2-Hydroxypyridine

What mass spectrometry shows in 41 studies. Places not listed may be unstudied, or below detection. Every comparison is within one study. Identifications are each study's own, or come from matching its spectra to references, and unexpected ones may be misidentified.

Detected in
- urine (Homo sapiens); 4 studies
- blood plasma (Homo sapiens); 3 studies
- blood serum (Homo sapiens); 2 studies
- feces (Homo sapiens); 2 studies
- leaf (Lactuca sativa); 2 studies
- blood serum (Mus musculus); 2 studies
- liver (Mus musculus); 2 studies
- heart (Rattus norvegicus); 2 studies
- seedling (Arabidopsis thaliana); 1 study
- shoot (Arabidopsis thaliana); 1 study
- biceps femoris muscle (Canis lupus familiaris); 1 study
- long digital extensor muscle (Canis lupus familiaris); 1 study
- milk (Capra hircus); 1 study
- cultured cells (Escherichia coli); 1 study
- saliva (Homo sapiens); 1 study
- prostate (Homo sapiens); 1 study
- feces (Homo sapiens with microbial community); 1 study
- blood (Homo sapiens); 1 study
- IMR-90 cells (Homo sapiens); 1 study
- gastrocnemius muscle (Mus musculus); 1 study
- heart (Mus musculus); 1 study
- heart left ventricle (Mus musculus); 1 study
- skeletal muscle (Mus musculus); 1 study
- kidney cortex (Mus musculus); 1 study
- urine (Mus musculus); 1 study
- urine (Mus musculus with Bacteroides thetaiotaomicron with Collinsella aerofaciens with Eubacterium rectale with Parabacteroides distasonis with Edwardsiella tarda); 1 study
- urine (Mus musculus with Bacteroides thetaiotaomicron with Collinsella aerofaciens with Eubacterium rectale with Parabacteroides distasonis with Edwardsiella tarda with Clostridium sporogenes); 1 study
- lung (Mus musculus); 1 study
- feces (Mus musculus); 1 study
- lung tumor-derived cell lines (Mus musculus); 1 study
- leaf (Oryza sativa); 1 study
- brain (Rattus norvegicus); 1 study
- liver (Rattus norvegicus); 1 study
- blood plasma (Rattus norvegicus); 1 study
- ovary (Solanum lycopersicum); 1 study
- cultured cells (Streptococcus gordonii); 1 study
- cultured cells (Streptococcus mutans); 1 study
- cultured cells (Streptococcus oralis); 1 study
- liver (Sus scrofa); 1 study
- root (Thesium chinense); 1 study
- haustorium (Thesium chinense); 1 study

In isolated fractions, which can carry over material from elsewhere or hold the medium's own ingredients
- neural progenitor cells, culture medium (Homo sapiens); 1 study
- HL-1 cells, culture medium (Mus musculus); 1 study

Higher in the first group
- six-member bacterial community vs germ-free, in urine of adult male Swiss Webster mice: 4.4-fold (n=3)

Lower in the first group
- high-cellulose purified diet with 8% inulin vs low-fiber purified diet, both with anti-PD-1, in feces of female C57BL/6J mice bearing subcutaneous tumors: 1.6-fold (n=6)
- hyperoxia (>95% O2) vs room air, saline-treated, in lungs of adult female C57BL/6 mice: 2-fold (n=3)